== CTHT_0000650 – ATP-dependent RNA helicase in Chaetomium thermophilum ==

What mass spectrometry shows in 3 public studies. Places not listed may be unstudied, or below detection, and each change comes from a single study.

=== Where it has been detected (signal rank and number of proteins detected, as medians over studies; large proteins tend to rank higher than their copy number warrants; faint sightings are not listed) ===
• cultured cells — no. 920 of 5000 (1 study)
• mycelium — no. 2600 of 3700 (1 study)

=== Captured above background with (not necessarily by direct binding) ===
• ribosome-pellet fraction of anti-FLAG pull-downs from Chaetomium thermophilum membranes; SND3-TwinStrep/CCDC47-FLAG pull-down vs wild-type control pull-down, both in the ribosome-pellet fraction: quantified only in SND3/CCDC47 pellet (n=4)